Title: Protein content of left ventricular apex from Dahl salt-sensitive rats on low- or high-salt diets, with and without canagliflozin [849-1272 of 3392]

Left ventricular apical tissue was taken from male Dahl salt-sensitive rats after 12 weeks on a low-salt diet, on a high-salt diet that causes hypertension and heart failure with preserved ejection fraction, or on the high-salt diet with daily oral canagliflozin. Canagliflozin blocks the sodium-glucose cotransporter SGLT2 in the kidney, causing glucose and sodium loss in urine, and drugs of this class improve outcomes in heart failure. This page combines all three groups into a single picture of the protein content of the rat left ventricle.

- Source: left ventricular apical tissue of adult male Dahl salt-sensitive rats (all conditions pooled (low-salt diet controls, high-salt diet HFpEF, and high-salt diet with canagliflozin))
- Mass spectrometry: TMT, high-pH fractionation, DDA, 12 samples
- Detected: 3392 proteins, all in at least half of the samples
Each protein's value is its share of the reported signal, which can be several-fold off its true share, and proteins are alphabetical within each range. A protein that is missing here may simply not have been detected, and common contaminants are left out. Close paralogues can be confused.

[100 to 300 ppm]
- Alanyl-tRNA editing protein Aarsd1 (Aarsd1)
- Iron-sulfur clusters transporter ABCB7, mitochondrial (Abcb7)
- ATP-binding cassette sub-family D member 3 (Abcd3)
- ATP-binding cassette sub-family F member 1 (Abcf1)
- Phosphatidylserine lipase ABHD16A (Abhd16a)
- Cytosolic acyl coenzyme A thioester hydrolase (Acot7)
- Acid phosphatase 6, lysophosphatidic (Acp6)
- Alpha-actinin-1 (Actn1)
- Actin-related protein 2 (Actr2)
- Actin-related protein 3 (Actr3)
- Acylphosphatase-2 (Acyp2)
- Hydroxyacid-oxoacid transhydrogenase, mitochondrial (Adhfe1)
- Proteasomal ubiquitin receptor ADRM1 (Adrm1)
- AFG1-like ATPase (Afg1l)
- Protein argonaute-2 (Ago2)
- Agpat3 protein (Agpat3)
- Activator of Hsp90 ATPase activity 1 (Ahsa1)
- Aminoacyl tRNA synthetase complex-interacting multifunctional protein 1 (Aimp1)
- A-kinase anchor protein 1, mitochondrial (Akap1)
- Aldo-keto reductase family 1 member B7 (Akr1b7)
- Aflatoxin B1 aldehyde reductase member 2 (Akr7a2)
- Aldehyde dehydrogenase 1A1 (Aldh1a1)
- Ankyrin 1 (Ank1)
- Ankyrin repeat domain-containing protein 1 (Ankrd1)
- Acidic leucine-rich nuclear phosphoprotein 32 family member A (Anp32a)
- Annexin (Anxa7)
- AP-1 complex subunit beta-1 (Ap1b1)
- AP-1 complex subunit gamma (Ap1g1)
- AP-1 complex subunit mu-1 (Ap1m1)
- AP-2 complex subunit alpha-2 (Ap2a2)
- Adaptor-related protein complex 3 subunit delta 1 (Ap3d1)
- Coatomer subunit delta (Arcn1)
- Rho GTPase-activating protein 1 (Arhgap1)
- Rho GDP-dissociation inhibitor 1 (Arhgdia)
- Damage-control phosphatase ARMT1 (Armt1)
- Acid ceramidase (Asah1)
- Aspartate-beta-hydroxylase (Asph)
- Sodium/potassium-transporting ATPase subunit alpha-2 (Atp1a2)
- Sodium/potassium-transporting ATPase subunit alpha-3 (Atp1a3)
- Plasma membrane calcium-transporting ATPase 1 (Atp2b1)
- ATP synthase F(1) complex subunit delta, mitochondrial (Atp5f1d)
- ATP synthase F(0) complex subunit f, mitochondrial (Atp5mf)
- V-type proton ATPase subunit B, brain isoform (Atp6v1b2)
- V-type proton ATPase subunit H (Atp6v1h)
- B-cell receptor-associated protein (Bcap29)
- BCL2-like 13 (Bcl2l13)
- Biglycan (Bgn)
- Bleomycin hydrolase (Blmh)
- Biphenyl hydrolase-like (Bphl)
- eIF5-mimic protein 2 (Bzw1)
- C4b-binding protein alpha chain (C4bpa)
- Complement C8 alpha chain (C8a)
- Carbonic anhydrase 2 (Ca2)
- Carbonic anhydrase 4 (Ca4)
- Calcium-binding protein 39 (Cab39)
- Non-muscle caldesmon (Cald1)
- Calpain-1 catalytic subunit (Capn1)
- Calpain small subunit 1 (Capns1)
- Coiled-coil domain containing 58 (Predicted), isoform CRA_c (Ccdc58)
- T-complex protein 1 subunit beta (Cct2)
- CD59 glycoprotein (Cd59)
- CD81 antigen (Cd81)
- Hsp90 co-chaperone Cdc37 (Cdc37)
- Cell division control protein 42 homolog (Cdc42)
- Cadherin 5 (Cdh5)
- Cerebral dopamine neurotrophic factor (Cdnf)
- Complement factor I (Cfi)
- Charged multivesicular body protein 2B (Chmp2b)
- Cytoskeleton-associated protein 5 (Ckap5)
- Cytoplasmic linker-associated protein 1 (Clasp1)
- Chloride intracellular channel protein 5 (Clic5)
- Secretory carrier-associated membrane protein (Clk2)
- Mitochondrial disaggregase (Clpb)
- Clathrin light chain B (Cltb)
- Clusterin (Clu)
- N-acylneuraminate cytidylyltransferase (Cmas)
- Calponin-3 (Cnn3)
- Collagen type XV alpha 1 chain (Col15a1)
- Collagen type IV alpha 2 chain (Col4a2)
- COP9 signalosome complex subunit 2 (Cops2)
- COP9 signalosome complex subunit 3 (Cops3)
- COP9 signalosome subunit 7A (Cops7a)
- Coenzyme Q10A (Coq10a)
- NADPH-dependent 3-demethoxyubiquinone 3-hydroxylase, mitochondrial (Coq7)
- Coronin (Coro1c)
- Coronin-6 (Coro6)
- Cytochrome c oxidase subunit 7C, mitochondrial (Cox7c)
- Copine 3 (Cpne3)
- Carnitine O-palmitoyltransferase 1, liver isoform (Cpt1a)
- Lambda-crystallin homolog (Cryl1)
- Cold shock domain-containing protein E1 (Csde1)
- Cystatin-C (Cst3)
- CTP synthase (Ctps1)
- Src substrate cortactin (Cttn)
- Cullin-3 (Cul3)
- Cullin 4A (Cul4a)
- Cytochrome b5 (Cyb5a)
- D-2-hydroxyglutarate dehydrogenase, mitochondrial (D2hgdh)
- Dynactin subunit 4 (Dctn4)
- Putative hydrolase DDAH2 (Ddah2)
- ATP-dependent RNA helicase DDX1 (Ddx1)
- Spliceosome RNA helicase Ddx39b (Ddx39b/Ddx39a)
- Deoxyguanosine kinase (Dguok)
- Disco-interacting protein 2 homolog C (Dip2c)
- DnaJ (Hsp40) homolog, subfamily B, member 4 (Dnajb4)
- Dipeptidyl peptidase 4 (Dpp4)
- Desmocollin 2 (Dsc2)
- Dual specificity protein phosphatase (Dusp3)
- Elongation factor 1-alpha 1 (Eef1a1)
- Elongation factor 1-beta (Eef1b2)
- Elongation factor 1-delta (Eef1d)
- Eukaryotic translation initiation factor 3 subunit C (Eif3c)
- Eukaryotic translation initiation factor 3 subunit E (Eif3e)
- Eukaryotic translation initiation factor 3, subunit 6 interacting protein (Eif3l)
- Eukaryotic translation initiation factor 4B (Eif4b)
- Eukaryotic translation initiation factor 5 (Eif5)
- Elongin-B (Elob)
- Elongin-C (Eloc)
- Elongator complex protein 1 (Elp1)
- ER membrane protein complex subunit 1 (Emc1)
- Elastin microfibril interfacer 1 (Emilin1)
- Endonuclease (Endog)
- Glutamyl aminopeptidase (Enpep)
- Erythrocyte membrane protein band 4.1 (Epb41)
- ELKS/Rab6-interacting/CAST family member 1 (Erc1)
- Endoplasmic reticulum resident protein 29 (Erp29)
- Eukaryotic peptide chain release factor subunit 1 (Etf1)
- Enhancer trap locus 4 (Etl4)
- Coagulation factor IX (F9)
- Fatty acid-binding protein 5 (Fabp5)
- Family with sequence similarity 120A (Fam120a)
- Protein FAM162A (Fam162a)
- Protein FAM98A (Fam98a)
- Filamin-binding LIM protein 1 (Fblim1)
- Peptidylprolyl isomerase (Fkbp3)
- Peptidyl-prolyl cis-trans isomerase FKBP8 (Fkbp8)
- FAD synthase (Flad1)
- FLII, actin-remodeling protein (Flii)
- Fascin (Fscn1)
- RNA-binding protein FXR1 (Fxr1)
- Alpha glucosidase 2 alpha neutral subunit (Predicted) (Ganab)
- Trifunctional purine biosynthetic protein adenosine-3 (Gart)
- Glutaryl-CoA dehydrogenase (Gcdh)
- GCN1 activator of EIF2AK4 (Gcn1)
- Gap junction alpha-1 protein (Gja1)
- Lactoylglutathione lyase (Glo1)
- Glutaredoxin-3 (Glrx3)
- GMP reductase 1 (Gmpr)
- Guanine nucleotide-binding protein G(o) subunit alpha (Gnao1)
- Guanine nucleotide-binding protein G(s) subunit alpha isoforms short (Gnas)
- Guanine nucleotide-binding protein G(I)/G(S)/G(T) subunit beta-1 (Gnb1)
- Glypican-1 (Gpc1)
- Glycerol-3-phosphate dehydrogenase, mitochondrial (Gpd2)
- COP9 signalosome complex subunit 1 (Gps1)
- Alanine aminotransferase 1 (Gpt)
- Phospholipid hydroperoxide glutathione peroxidase (Gpx4)
- Glycogen synthase kinase-3 beta (Gsk3b)
- Eukaryotic peptide chain release factor GTP-binding subunit ERF3B-like (Gspt1)
- Glutathione S-transferase P (Gstp1)
- Histone H1.0 (H1-0)
- Histone H1.5 (H1-5)
- Dead end homolog 1 (Zebrafish) (Hars)
- Histidyl-tRNA synthetase 2, mitochondrial (Hars2)
- Alpha globin (Hba-a3)
- HBS1-like protein (Hbs1l)
- HECT domain E3 ubiquitin protein ligase 1 (Hectd1)
- Gup1, glycerol uptake/transporter homolog (Yeast) (Predicted) (Hhatl)
- Adenosine 5'-monophosphoramidase HINT1 (Hint1)
- Huntingtin interacting protein 1, isoform CRA_a (Hip1)
- Histone H3.1 (Hist2h3c2)
- Heterogeneous nuclear ribonucleoprotein A1 (Hnrnpa1)
- Heterogeneous nuclear ribonucleoprotein D0 (Hnrnpd)
- Heterogeneous nuclear ribonucleoprotein H (Hnrnph1)
- Heterogeneous nuclear ribonucleoprotein U-like 2 (Hnrnpul2)
- Histidine rich calcium binding protein, isoform CRA_b (Hrc)
- HtrA serine peptidase 2 (Htra2)
- E3 ubiquitin-protein ligase HUWE1 (Huwe1)
- Insulin-degrading enzyme (Ide)
- Igh-6 protein (Igh-6)
- Interleukin enhancer-binding factor 3 (Ilf3)
- Inosine-5'-monophosphate dehydrogenase 2 (Impdh2)
- Importin 7 (Ipo7)
- Isochorismatase domain-containing protein 1 (Isoc1)
- Integrin alpha-1 (Itga1)
- Integrin subunit alpha 6 (Itga6)
- Inter-alpha trypsin inhibitor, heavy chain 1 (Itih1)
- Inter-alpha-trypsin inhibitor heavy chain H3 (Itih3)
- Laminin subunit alpha 5 (Lama5)
- Lysosome-associated membrane glycoprotein 1 (Lamp1)
- Glutathione S-transferase LANCL1 (Lancl1)
- LIM and SH3 domain protein 1 (Lasp1)
- Lectin, mannose-binding 2 (Lman2)
- Leiomodin-2 (Lmod2)
- Leucyl-cystinyl aminopeptidase (Lnpep)
- Mitochondrial ribosomal protein L1-like (LOC100359687)
- SH3 domain-binding glutamic acid-rich-like protein (LOC102553613)
- RCG53953, isoform CRA_a (LOC103690005)
- Lipoprotein lipase (Lpl)
- Lipoma-preferred partner homolog (Lpp)
- Leucine-rich repeat-containing protein 59 (Lrrc59)
- Latent-transforming growth factor beta-binding protein 4 (Ltbp4)
- Acyl-protein thioesterase 1 (Lypla1)
- Core histone macro-H2A.1 (Macroh2a1)
- Mesencephalic astrocyte-derived neurotrophic factor (Manf)
- Amine oxidase [flavin-containing] B (Maob)
- T-kininogen 1 (Map1)
- Microtubule-associated protein 1B (Map1b)
- Map2k3 protein (Map2k3)
- Mitogen-activated protein kinase 1 (Mapk1)
- Microtubule-associated protein RP/EB family member 2 (Mapre2)
- Microtubule-associated protein tau (Mapt)
- Enoyl-[acyl-carrier-protein] reductase, mitochondrial (Mecr)
- Lactadherin (Mfge8)
- Microsomal glutathione S-transferase 3 (Mgst3)
- Uncharacterized protein (Mia3)
- Mitochondrial intermediate peptidase (Mipep)
- Mitochondrial ribosomal protein L15 (Mrpl15)
- Mitochondrial ribosomal protein L19 (Mrpl19)
- Mitochondrial ribosomal protein L28 (Mrpl28)
- Mitochondrial ribosomal protein S22 (Mrps22)
- Mitochondrial ribosomal protein S30 (Mrps30)
- Mitochondrial ribosomal protein S36 (Mrps36)
- Mrps9 protein (Mrps9)
- ATP synthase F(0) complex subunit 8 (Mt-atp8)
- Cytochrome c oxidase subunit 1 (Mt-co1)
- NADH-ubiquinone oxidoreductase chain 4 (Mt-nd4)
- Mitochondrial amidoxime reducing component 2 (Mtarc2)
- Mitochondrial carrier 1 (Mtch1)
- Myotubularin (Mtm1)
- Serine/threonine-protein kinase mTOR (Mtor)
- Metaxin 1 (Mtx1)
- Myosin light chain 4 (Myl4)
- Myosin regulatory light polypeptide 9 (Myl9)
- Myosin light chain kinase (Mylk)
- NAD kinase 2, mitochondrial (Nadk2)
- N-acetylneuraminate synthase (Nans)
- Alpha-soluble NSF attachment protein (Napa)
- NAD(P)H-hydrate epimerase (Naxe)
- Neutral cholesterol ester hydrolase 1 (Nceh1)
- NADH dehydrogenase [ubiquinone] 1 alpha subcomplex subunit 2 (Ndufa2)
- NADH:ubiquinone oxidoreductase complex assembly factor 2 (Ndufaf2)
- NADH dehydrogenase [ubiquinone] 1 alpha subcomplex assembly factor 4 (Ndufaf4)
- NADH:ubiquinone oxidoreductase subunit B3 (Ndufb3)
- NADH dehydrogenase (Ubiquinone) 1 beta subcomplex, 9 (Ndufb9)
- NADH dehydrogenase [ubiquinone] 1 subunit C2 (Ndufc2)
- E3 ubiquitin-protein ligase NEDD4 (Nedd4)
- Cysteine desulfurase (Nfs1)
- Na(+)/H(+) exchange regulatory cofactor NHE-RF2 (Nherf2)
- NHL repeat containing 2 (Predicted) (Nhlrc2)
- Neurolysin, mitochondrial (Nln)
- Non-POU domain-containing octamer-binding protein (Nono)
- Cytosolic purine 5'-nucleotidase (Nt5c2)
- 5-nucleotidase (Nt5c3a)
- Acyl-coenzyme A diphosphatase NUDT19 (Nudt19)
- Ornithine aminotransferase, mitochondrial (Oat)
- UDP-N-acetylglucosamine--peptide N-acetylglucosaminyltransferase 110 kDa subunit (Ogt)
- 5-oxoprolinase (Oplah)
- Ubiquitin thioesterase OTUB1 (Otub1)
- 3-oxoacyl-[acyl-carrier-protein] synthase, mitochondrial (Oxsm)
- Oxidative stress-responsive kinase 1 (Oxsr1)
- Protein kinase C and casein kinase substrate in neurons 3 (Pacsin3)
- Palladin (Palld)
- 4'-phosphopantetheine phosphatase (Pank4)
- Probable proline--tRNA ligase, mitochondrial (Pars2)
- Alpha-parvin (Parva)
- Ethanolamine-phosphate cytidylyltransferase (Pcyt2)
- 28 kDa heat- and acid-stable phosphoprotein (Pdap1)
- [Pyruvate dehydrogenase [acetyl-transferring]]-phosphatase 1, mitochondrial (Pdp1)
- Peroxisomal trans-2-enoyl-CoA reductase (Pecr)
- Xaa-Pro dipeptidase (Pepd)
- ATP-dependent 6-phosphofructokinase, liver type (Pfkl)
- Pgm2 protein (Pgm2)
- Glycerol-3-phosphate phosphatase (Pgp)
- Pleckstrin homology-like domain family B member 1 (Phldb1)
- Phosphohistidine phosphatase 1 (Phpt1)
- Peptidyl-prolyl cis-trans isomerase (Pin1)
- Perilipin (Plin3)
- Phospholipid phosphatase 3 (Plpp3)
- Mitochondrial-processing peptidase subunit alpha (Pmpca)
- DNA polymerase delta-interacting protein 2 (Poldip2)
- Popeye domain-containing protein 1 (Popdc1)
- Protein phosphatase 1A (Ppm1a)
- Protein phosphatase 1B (Ppm1b)
- Protein phosphatase 1, regulatory subunit 3A (Ppp1r3a)
- Protein phosphatase 1 regulatory subunit 7 (Ppp1r7)
- Protein phosphatase 2 (Formerly 2A), regulatory subunit B, alpha (Ppp2r3a)
- Protein phosphatase 3 catalytic subunit alpha (Ppp3ca)
- 5'-AMP-activated protein kinase subunit gamma-1 (Prkag1)
- Protein kinase C delta type (Prkcd)
- Protein kinase C substrate 80K-H (Prkcsh)
- Phosphoribosyl pyrophosphate synthase-associated protein 1 (Prpsap1)
- Phosphoribosyl pyrophosphate synthase-associated protein 2 (Prpsap2)
- Proteasome subunit alpha type-1 (Psma1)
- Proteasome subunit alpha type-5 (Psma5)
- Proteasome subunit beta type-3 (Psmb3)
- Proteasome subunit beta type-4 (Psmb4)
- Proteasome subunit beta type-5 (Psmb5)
- Proteasome subunit beta type-6 (Psmb6)
- 26S proteasome regulatory subunit 6B (Psmc4)
- 26S proteasome non-ATPase regulatory subunit 11 (Psmd11)
- Antisecretory factor (Psmd4)
- Proteasome activator complex subunit 2 (Psme2)
- Pentatricopeptide repeat domain 3 (Ptcd3)
- Prostaglandin E synthase 3 (Ptges3)
- Tyrosine-protein phosphatase non-receptor type 11 (Ptpn11)
- Transcriptional activator protein Pur-alpha (Pura)
- Ras-related protein Rab-12 (Rab12)
- Ras-related protein Rab-14 (Rab14)
- Ras-related protein Rab-18 (Rab18)
- Ras-related protein Rab-1A (Rab1A)
- Ras-related protein Ral-A (Rala)
- Ras-related protein Rap-1A (Rap1a)
- Ras-related protein Rap-1b (Rap1b)
- RB-binding protein 4, chromatin-remodeling factor (Rbbp4)
- RNA-binding motif protein, X chromosome retrogene-like (Rbmxrtl/Rbmxl1)
- RNA-binding protein with multiple splicing (Rbpms)
- Ribose 5-phosphate isomerase A (Rpia)
- Large ribosomal subunit protein uL1 (Rpl10a)
- Large ribosomal subunit protein uL5 (Rpl11)
- Large ribosomal subunit protein uL11 (Rpl12)
- Large ribosomal subunit protein eL13 (Rpl13)
- Large ribosomal subunit protein eL14 (Rpl14)
- Large ribosomal subunit protein uL22 (Rpl17)
- Large ribosomal subunit protein eL20 (Rpl18a)
- 60S ribosomal protein L21 (Rpl21)
- Large ribosomal subunit protein uL14 (Rpl23)
- Large ribosomal subunit protein eL24 (Rpl24)
- Large ribosomal subunit protein eL28 (Rpl28)
- Large ribosomal subunit protein eL30 (Rpl30)
- Large ribosomal subunit protein eL32 (Rpl32)
- Large ribosomal subunit protein eL34 (Rpl34)
- Large ribosomal subunit protein uL6 (Rpl9)
- Small ribosomal subunit protein uS15 (Rps13)
- Small ribosomal subunit protein uS8 (Rps15a)
- Ubiquitin-ribosomal protein eS31 fusion protein (Rps27a/Uba52/Ubb/…)
- Small ribosomal subunit protein eS8 (Rps8)
- Small ribosomal subunit protein uS4 (Rps9)
- Ras suppressor protein 1 (Rsu1)
- RNA-splicing ligase RtcB homolog (Rtcb)
- RNA transcription, translation and transport factor (Rtraf)
- RUN and FYVE domain-containing 1 (Rufy1)
- Protein S100-A4 (S100a4)
- Serine--tRNA ligase, cytoplasmic (Sars1)
- Seryl-tRNA synthetase 2 (Predicted) (Sars2)
- Ribosome maturation protein SBDS (Sbds)
- Protein transport protein Sec31A (Sec31a)
- Septin-9 (Septin9)
- SERPINE1 mRNA-binding protein 1 (Serbp1)
- Serine protease inhibitor A3M (Serpina3m)
- Serine (Or cysteine) proteinase inhibitor, clade A (Alpha-1 antiproteinase, antitrypsin), member 4 (Serpina4)
- Corticosteroid-binding globulin (Serpina6)
- Heparin cofactor 2 (Serpind1)
- RCG33981, isoform CRA_a (Serpinf2)
- Splicing factor 3b, subunit 1 (Sf3b1)
- Splicing factor 3b, subunit 3 (Sf3b3)
- Splicing factor proline/glutamine rich (Polypyrimidine tract binding protein associated) (Sfpq)
- Sarcoglycan, alpha (Sgca)
- Beta-sarcoglycan (Sgcb)
- SH3 domain-binding glutamic acid-rich-like protein 3 (Sh3bgrl3)
- NAD-dependent protein deacetylase (Sirt3)
- Mitochondrial glutamate carrier 1 (Slc25a22)
- STE20-like serine/threonine-protein kinase (Slk)
- Structural maintenance of chromosomes protein 1A (Smc1a)
- Small muscular protein (Smpx)
- U5 small nuclear ribonucleoprotein 200 kDa helicase (Snrnp200)
- Snta1 protein (Snta1)
- Sorting nexin 2 (Snx2)
- SPARC (Sparc)
- Mitochondrial inner membrane m-AAA protease component paraplegin (Spg7)
- SPRY domain-containing protein 4 (Spryd4)
- LOC683667 protein (Sri)
- Signal transducer and activator of transcription 3 (Stat3)
- Serine-threonine kinase receptor-associated protein (Strap)
- E3 ubiquitin-protein ligase CHIP (Stub1)
- Syntaxin-12 (Stx12)
- Sad1 and UNC84 domain-containing 2 (Sun2)
- Surfeit locus protein 1 (Surf1)
- RCG31562, isoform CRA_c (Tardbp)
- Threonine--tRNA ligase 1, cytoplasmic (Tars1)
- Telethonin (Tcap)
- Very-long-chain enoyl-CoA reductase (Tecr)
- Steroid 5 alpha-reductase 2-like 2 (Predicted), isoform CRA_b (Tecrl)
- Acyl-coenzyme A thioesterase THEM4 (Them4)
- Mitochondrial import inner membrane translocase subunit Tim13 (Timm13)
- Mitochondrial import inner membrane translocase subunit Tim21 (Timm21)
- Mitochondrial import inner membrane translocase subunit TIM50 (Timm50)
- Mitochondrial import inner membrane translocase subunit Tim8 B (Timm8b)
- Transketolase (Tkt)
- Transmembrane protein 143 (Tmem143)
- Trimeric intracellular cation channel type A (Tmem38a)
- Transmembrane protein 43 (Tmem43)
- Trimethyllysine dioxygenase, mitochondrial (Tmlhe)
- Mitochondrial import receptor subunit TOM40 homolog (Tomm40)
- DNA topoisomerase 2 (Top2b)
- Thiopurine S-methyltransferase (Tpmt)
- Tubulin polymerization-promoting protein family member 3 (Tppp3)
- Nucleoprotein TPR (Tpr)
- Trafficking protein particle complex subunit 3 (Trappc3)
- Triadin (Trdn)
- Tripartite motif-containing protein 55 (Trim55)
- Tubulin alpha-8 chain (Tuba8)
- Thioredoxin-like protein 1 (Txnl1)
- Thioredoxin reductase 1, cytoplasmic (Txnrd1)
- Thioredoxin reductase 2, mitochondrial (Txnrd2)
- UDP-N-acetylglucosamine pyrophosphorylase 1 (Uap1)
- UDP-N-acetylglucosamine pyrophosphorylase 1-like 1 (Uap1l1)
- Similar to RIKEN cDNA 5730469D23 (Predicted) (Uba6)
- Huntingtin interacting protein 2 (Predicted), isoform CRA_a (Ube2k)
- Ube2l3 protein (Ube2l3)
- Ubiquitin-conjugating enzyme E2M (Ube2m)
- RCG37273, isoform CRA_a (Uqcc1)
- Ubiquitin carboxyl-terminal hydrolase (Usp14)
- Ubiquitin carboxyl-terminal hydrolase 15 (Usp15)
- Vesicle-associated membrane protein-associated protein A (Vapa)
- Synaptic vesicle membrane protein VAT-1 homolog (Vat1)
- Vanin 1 (Vnn1)
- Vacuolar protein sorting-associated protein 26A (Vps26a)
- Vacuolar protein-sorting-associated protein 36 (Vps36)
- Vitronectin (Vtn)
- Xaa-Pro aminopeptidase 1 (Xpnpep1)
- Tyrosine--tRNA ligase, cytoplasmic (Yars1)
- 14-3-3 protein beta/alpha (Ywhab)
- Zinc-binding alcohol dehydrogenase, domain-containing 2 (Zadh2)
- CAAX prenyl protease (Zmpste24)